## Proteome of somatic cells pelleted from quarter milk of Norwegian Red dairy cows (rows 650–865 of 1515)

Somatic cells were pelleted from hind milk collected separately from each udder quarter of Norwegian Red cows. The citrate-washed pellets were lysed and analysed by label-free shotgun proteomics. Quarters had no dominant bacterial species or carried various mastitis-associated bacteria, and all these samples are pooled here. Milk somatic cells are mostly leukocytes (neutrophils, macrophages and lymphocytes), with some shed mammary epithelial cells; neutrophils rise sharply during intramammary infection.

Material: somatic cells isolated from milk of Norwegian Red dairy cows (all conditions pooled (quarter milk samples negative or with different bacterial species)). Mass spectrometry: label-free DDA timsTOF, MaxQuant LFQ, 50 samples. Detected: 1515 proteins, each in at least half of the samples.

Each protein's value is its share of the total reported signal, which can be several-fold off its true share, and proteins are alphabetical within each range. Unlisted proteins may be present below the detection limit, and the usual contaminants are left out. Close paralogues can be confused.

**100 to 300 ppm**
Gene	Protein name
ARHGAP45	Rho GTPase activating protein 45
ATP1A1	Sodium/potassium-transporting ATPase subunit alpha-1
ATP5PB	ATP synthase peripheral stalk subunit b, mitochondrial
BoLA	MHC class I antigen
CAST	Calpastatin
CD14	Monocyte differentiation antigen CD14
COPB2	Coatomer subunit beta'
CSRP1	Cysteine and glycine-rich protein 1
CSTB	Stefin-C
DCTN2	Dynactin subunit 2
DDB1	DNA damage-binding protein 1
DDX3X	RNA helicase
DNAJA2	DnaJ homolog subfamily A member 2
EIF5A	Eukaryotic translation initiation factor 5A-1
ERLIN2	Erlin-2
FH	Fumarate hydratase, mitochondrial
HBA	Hemoglobin subunit alpha
HNRNPR	Heteroous nuclear ribonucleoprotein R
HSPE1	10 kDa heat shock protein, mitochondrial
IDH2	Isocitrate dehydrogenase [NADP], mitochondrial
LMAN2	LMAN2 protein
LOC407171	Ig-like domain-containing protein
MAPK1	Mitogen-activated protein kinase 1
NAPG	Gamma-soluble NSF attachment protein
NSF	Vesicle-fusing ATPase
PDCD6IP	Programmed cell death 6 interacting protein
PSMA2	Proteasome subunit alpha type-2
PSMB3	Proteasome subunit beta type-3
PSMB4	Proteasome subunit beta type-4
PTGR1	Prostaglandin reductase 1
PYCR3	Pyrroline-5-carboxylate reductase 3
RHOF	Rho-related GTP-binding protein RhoF
RPL17	Large ribosomal subunit protein uL22
RPL19	Large ribosomal subunit protein eL19
RPL24	Large ribosomal subunit protein eL24
RPL28	Large ribosomal subunit protein eL28
SLC3A2	SLC3A2 protein
STAT3	Signal transducer and activator of transcription 3
SYK	Tyrosine-protein kinase
TOP1	DNA topoisomerase I
TSG101	TSG101 protein
UBE2N	Ubiquitin-conjugating enzyme E2 N
UQCRC1	Cytochrome b-c1 complex subunit 1, mitochondrial
VPS37B	VPS37B subunit of ESCRT-I
YES1	Tyrosine-protein kinase

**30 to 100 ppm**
Gene	Description
A0A4W2CTG5	ATP binding cassette subfamily C member 4
A0A4W2GAR4	Endoplasmic reticulum-Golgi intermediate compartment protein
ACAT1	Acetyl-CoA acetyltransferase, mitochondrial
ACSL6	Long-chain-fatty-acid--CoA ligase
ADGRE3	Adhesion G protein-coupled receptor E3
AIFM1	Apoptosis inducing factor mitochondria associated 1
ALDH3B1	Aldehyde dehydrogenase family 3 member B1
ALOX15	Polyunsaturated fatty acid lipoxygenase ALOX15
ANKRD22	Ankyrin repeat domain 22
AP2A2	AP-2 complex subunit alpha-2
AP2M1	AP-2 complex subunit mu
APOBR	Apolipoprotein B receptor
ARCN1	Coatomer subunit delta
ARHGAP4	Rho GTPase activating protein 4
ARHGEF1	Rho guanine nucleotide exchange factor 1
ATG3	Ubiquitin-like-conjugating enzyme ATG3
ATP2A2	Calcium-transporting ATPase
ATP2B2	Calcium-transporting ATPase
ATP6V1E1	V-type proton ATPase subunit E 1
ATP6V1G1/ATP6V1G2	V-type proton ATPase subunit G 1
BLVRA	Biliverdin reductase A
BRI3BP	BRI3 binding protein
CALM	Calmodulin
CAMK2D	Calcium/calmodulin-dependent protein kinase type II subunit delta
CARHSP1	Calcium regulated heat stable protein 1
CBX3	CBX3 protein
CD47	Leukocyte surface antigen CD47
CIP29	Cytokine induced protein 29 kDa
COX5A	Cytochrome c oxidase subunit 5A, mitochondrial
CTSB	Cathepsin B
CYFIP2	Cytoplasmic FMR1-interacting protein
DAD1	Dolichyl-diphosphooligosaccharide--protein glycosyltransferase subunit DAD1
DARS1	Aspartate--tRNA ligase, cytoplasmic
DDX31	ATP-dependent RNA helicase
DNAJA1	DnaJ homolog subfamily A member 1
DNAJC12	DnaJ homolog subfamily C member 12
DPP3	Dipeptidyl peptidase 3
ECHS1	Enoyl-CoA hydratase, mitochondrial
EEF1B	Elongation factor 1-beta
EPRS1	Glutamyl-prolyl-tRNA synthetase 1
ERP29	Endoplasmic reticulum resident protein 29
ERP44	Endoplasmic reticulum resident protein 44
ESD	S-formylglutathione hydrolase
ETFB	Electron transfer flavoprotein subunit beta
FAM114A1	Protein FAM114A2
GDA	Guanine deaminase
GFPT1	glutamine--fructose-6-phosphate transaminase (isomerizing)
GLUD1	Glutamate dehydrogenase 1, mitochondrial
GNAI1	Guanine nucleotide-binding protein G(i) subunit alpha-1
GRB2	Growth factor receptor-bound protein 2
GSTM3	Glutathione S-transferase
GYG1	glycogenin glucosyltransferase
HNRNPUL2	Heterogeneous nuclear ribonucleoprotein U like 2
HPRT1	Hypoxanthine-guanine phosphoribosyltransferase
IFIT1	Interferon induced protein with tetratricopeptide repeats 1
IL16	Pro-interleukin-16
IMPA1	Inositol monophosphatase 1
IMPDH2	Inosine-5'-monophosphate dehydrogenase 2
ITGAX	Integrin alpha-D-like
IVD	Isovaleryl-CoA dehydrogenase, mitochondrial
JAK1	Tyrosine-protein kinase
KRT18	Keratin 18
LMAN1	LMAN1 protein
LOC100299180	Multidrug resistance-associated protein 4
LOC113881662	H15 domain-containing protein
LOC113886355	Aldehyde dehydrogenase
LOC113906794	Quinone oxidoreductase-like protein 2
LRRFIP1	LRR binding FLII interacting protein 1
MAN2B1	Lysosomal alpha-mannosidase
MATR3	Matrin 3
MCEMP1	Mast cell expressed membrane protein 1
ME2	Malic enzyme
MINDY1	Ubiquitin carboxyl-terminal hydrolase MINDY-1
MLEC	Malectin
MTPN	Myotrophin
NANS	N-acetylneuraminate synthase
NCL	Nucleolin
NDUFS1	NADH-ubiquinone oxidoreductase 75 kDa subunit, mitochondrial
NECAP2	Adaptin ear-binding coat-associated protein 2
NONO	Non-POU domain containing octamer binding
NPM1	Nucleophosmin
NSFL1C	NSFL1 cofactor p47
NT5C2	Cytosolic purine 5'-nucleotidase
NUCB2	Nucleobindin 2
OSBP	Oxysterol-binding protein
PA2G4	Proliferation-associated 2G4
PACSIN2	Protein kinase C and casein kinase substrate in neurons 2
PAFAH1B1	Platelet-activating factor acetylhydrolase IB subunit beta
PDHA1	Pyruvate dehydrogenase E1 component subunit alpha, somatic form, mitochondrial
PDHB	Pyruvate dehydrogenase E1 component subunit beta, mitochondrial
PDIA4	Protein disulfide-isomerase A4
PFKL	ATP-dependent 6-phosphofructokinase, liver type
PGRMC2	PGRMC2 protein
PIP4K2A	Phosphatidylinositol 5-phosphate 4-kinase type-2 alpha
PNPLA2	Patatin-like phospholipase domain-containing protein 2
PPP1CB	Serine/threonine-protein phosphatase PP1-beta catalytic subunit
PRAM1	PML-RARA regulated adaptor molecule 1
PRDX3	Thioredoxin-dependent peroxide reductase, mitochondrial
PRKAR1A	cAMP-dependent protein kinase type I-alpha regulatory subunit
PSAT1	Phosphoserine aminotransferase
PSMA1	Proteasome subunit alpha type-1
PSMB2	Proteasome subunit beta type-2
PSMC2	26S proteasome regulatory subunit 7
PSMD11	26S proteasome non-ATPase regulatory subunit 11
PSMD2	26S proteasome non-ATPase regulatory subunit 2
PSMD3	26S proteasome non-ATPase regulatory subunit 3
PSMD7	26S proteasome non-ATPase regulatory subunit 7
PSME1	Proteasome activator complex subunit 1
PSTPIP1	Proline-serine-threonine phosphatase interacting protein 1
PTHLH	Parathyroid hormone-related protein
PYGB	Glycogen phosphorylase, brain form
QARS1	Glutamine--tRNA ligase
RAB10	Ras-related protein Rab-10
RAB44	EF-hand domain-containing protein
RAB8B	Ras-related protein Rab-8B
RASAL1	RAS protein activator like 1
RCC2	RCC2 protein
RDH11	Retinol dehydrogenase 11
RPL10/RPL10L	Large ribosomal subunit protein uL16
RPL13	Large ribosomal subunit protein eL13
RPL23A	Large ribosomal subunit protein uL23
RPL27A	Large ribosomal subunit protein uL15
RPL3	Large ribosomal subunit protein uL3
RPL4	Large ribosomal subunit protein uL4
RPL8	Large ribosomal subunit protein uL2
RPS13	Small ribosomal subunit protein uS15
RPS19	Small ribosomal subunit protein eS19
RPS2	Small ribosomal subunit protein uS5
RPS5	Small ribosomal subunit protein uS7
RPS9	Small ribosomal subunit protein uS4
SACM1L	Phosphatidylinositol-3-phosphatase SAC1
SCIN	Scinderin
SELENBP1	Methanethiol oxidase
SEPTIN2	Septin-2
SEPTIN6	Septin-6
SEPTIN9	Septin 9
SERBP1	SERPINE1 mRNA binding protein 1
SH3KBP1	SH3 domain containing kinase binding protein 1
SIRPA	Tyrosine-protein phosphatase non-receptor type substrate 1
SPCS2	Signal peptidase complex subunit 2
SRPRA	Signal recognition particle receptor subunit alpha
SRSF1	Serine/arginine-rich splicing factor 1
STAT5A	Signal transducer and activator of transcription 5A
STK10	Serine/threonine-protein kinase 10
STX7	Syntaxin-7
STXBP6	Syntaxin-binding protein 6
SUN2	Sad1 and UNC84 domain containing 2
SURF4	Surfeit locus protein 4
SYNE1	Spectrin repeat containing nuclear envelope protein 1
SYNGR2	Synaptogyrin-2
TCP1	T-complex protein 1 subunit alpha
TMED2	RNP24
TMOD3	Tropomodulin 3
TMSB4	Thymosin beta-4
TPR	Nucleoprotein TPR
TPT1	Translationally-controlled tumor protein
TSTA3	GDP-L-fucose synthase
TXNDC5	Eukaryotic translation elongation factor 1 epsilon 1
TXNL1	Thioredoxin like 1
UBE2V1	Ubiquitin-conjugating enzyme E2 variant 1
UGGT1	UDP-glucose glycoprotein glucosyltransferase 1
UNC13D	Unc-13 homolog D
UQCRB	Cytochrome b-c1 complex subunit 7
UQCRFS1	Cytochrome b-c1 complex subunit Rieske, mitochondrial
USO1	General vesicular transport factor p115
VAMP3	Vesicle-associated membrane protein 3
VAT1L	Vesicle amine transport protein 1 homolog (T. californica)-like
WAS	WASP actin nucleation promoting factor
WBP2	WW domain binding protein 2
XPNPEP1	Xaa-Pro aminopeptidase 1
YWHAH	14-3-3 protein eta